beta-Muricholic acid

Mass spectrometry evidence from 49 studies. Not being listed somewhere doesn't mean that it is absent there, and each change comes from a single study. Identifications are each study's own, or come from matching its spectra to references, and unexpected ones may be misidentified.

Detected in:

- feces (Mus musculus)  7 studies
- blood serum (Mus musculus)  7 studies
- liver (Mus musculus)  5 studies
- cecal contents (Mus musculus)  5 studies
- blood plasma (Mus musculus)  5 studies
- feces (Homo sapiens)  4 studies
- blood serum (Homo sapiens)  2 studies
- cecum (Mus musculus)  2 studies
- small intestine contents (Mus musculus)  2 studies
- colon contents (Mus musculus)  2 studies
- right ventricle (Rattus norvegicus)  2 studies
- blood plasma (Rattus norvegicus)  2 studies
- cecum (Gallus gallus)  1 study
- cecum (Gallus gallus with Campylobacter jejuni)  1 study
- blood plasma (Homo sapiens)  1 study
- kidney (Mus musculus)  1 study
- small intestine (Mus musculus)  1 study
- white adipose tissue (Mus musculus)  1 study
- gut contents (Mus musculus)  1 study
- stool (Mus musculus)  1 study
- ileum (Mus musculus)  1 study
- cecal contents (Mus musculus with Clostridioides difficile)  1 study
- blood plasma (Mus musculus with Plasmodium chabaudi)  1 study
- cecum (Mus musculus with Escherichia coli)  1 study
- heart (Mus musculus)  1 study
- cecal contents (Mus musculus with Lactiplantibacillus plantarum)  1 study
- colon mucosa (Mus musculus)  1 study
- stomach contents (Mus musculus)  1 study
- proximal small intestine contents (Mus musculus)  1 study
- feces (Mus musculus with Limosilactobacillus reuteri)  1 study
- gallbladder (Mus musculus)  1 study
- intestine (Mus musculus)  1 study
- cecum (Rattus norvegicus)  1 study
- blood serum (Rattus norvegicus)  1 study
- hippocampus (Rattus norvegicus)  1 study
- gastrocnemius muscle (Rattus norvegicus)  1 study
- lung (Rattus norvegicus)  1 study
- liver (Rattus norvegicus)  1 study
- brown adipose tissue (Rattus norvegicus)  1 study
- white adipose tissue (Rattus norvegicus)  1 study
- kidney (Rattus norvegicus)  1 study
- heart (Rattus norvegicus)  1 study
- feces (microbial community with Mus musculus)  1 study

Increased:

- vertical sleeve gastrectomy vs sham surgery, in intestinal Fgf15 knockout mice — blood plasma of male intestine-specific Fgf15 knockout mice on a high-fat diet — 7.1x (n=5)
- RYGB surgery vs no surgery (diet-induced obesity) — blood serum of male Wistar rats — 3.8x (n=9)
- high-fat diet (placebo water) vs chow diet — cecal contents of C57BL/6J mice — 2.8x (n=3)
- restraint stress (collected 45 min later) vs naive — caecal contents of adult male conventional C57BL/6J mice — 1.7x (n=7)
- GUT-103 therapy after EER colonization vs EER alone — feces of gnotobiotic Il10-deficient mice colonized with defined bacterial strains — 58x (n=8)
- GUT-103 prevention before EER colonization vs EER alone — feces of gnotobiotic Il10-deficient mice colonized with defined bacterial strains — 40x (n=7)
- colorectal adenoma vs healthy controls — human feces — 4x (n=30)
- Altered Schaedler Flora colonization vs germ-free — feces of adult C57BL/6 mice — 310x (n=7)
- specific-pathogen-free microbiota vs germ-free — feces of adult C57BL/6 mice — 2700x (n=6)

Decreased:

- antibiotic cocktail vs normal drinking water, both exposed to air — serum of adult male C57BL/6J mice — 11x (n=7)
- antibiotic cocktail vs no antibiotics, in lean rats — blood serum of male Wistar rats — 4.7x (n=5)
- 8% hypoxia for 2 days vs normoxia — serum of mice — 6.6x (n=8)
- metronidazole vs placebo, both on high-fat diet — cecal contents of 129S1/SvImJ mice — 21x (n=4)
- vancomycin vs placebo, both on high-fat diet — cecal contents of 129S1/SvImJ mice — 160x (n=4)
- metronidazole vs placebo, both on high-fat diet — cecal contents of 129S6/SvEvTac mice — 9.9x (n=4)
- vancomycin vs placebo, both on high-fat diet — cecal contents of 129S6/SvEvTac mice — 110x (n=4); this study has 2 more such comparisons
- amoxicillin vs vehicle — luminal contents of the cecum of C57BL/6 mice — 86x (n=6)
- cefoperazone vs vehicle — cecum contents of mice — 940x (n=5)
- cefoperazone vs vehicle — colon contents of mice — 760x (n=5)
- amoxicillin vs vehicle — luminal contents of the colon of C57BL/6 mice — 83x (n=5)
- cefoperazone vs vehicle — duodenum contents of mice — 28x (n=5)
- germ-free vs conventionally raised, both treated with water — feces of mice — 64x (n=4)
- cefoperazone (10 days, no recovery) vs no antibiotics — intestinal contents of female mice — 320x (n=5)
- clindamycin vs no antibiotics — intestinal contents of female mice — 120x (n=5)
- vancomycin vs no antibiotics — intestinal contents of female mice — 210x (n=6)
- cefoperazone (10 days, no recovery) vs no antibiotics — intestinal contents of male mice — 190x (n=5)
- clindamycin vs no antibiotics — intestinal contents of male mice — 270x (n=6)
- cefoperazone vs vehicle — ileum contents of mice — 310x (n=5)
- cefoperazone vs vehicle — jejunum contents of mice — 250x (n=5)
- 56 days vs 7 days after birth — liver of C57BL/6 mice — 2.7x (n=5)
- SC144 vs vehicle, both in monocrotaline rats — right ventricular free wall of adult male rats — 3x (n=10)
- amoxicillin vs untreated, both on standard chow — small intestinal contents of adult female C57BL/6 mice — 36x (n=12)
- cholic acid supplemented chow vs standard chow, no antibiotic — small intestinal contents of adult female C57BL/6 mice — 1.9x (n=12)
- amoxicillin vs vehicle — luminal contents of the stomach of C57BL/6 mice — 14x (n=6)
- cefoperazone vs vehicle — stool of mice — 240x (n=5)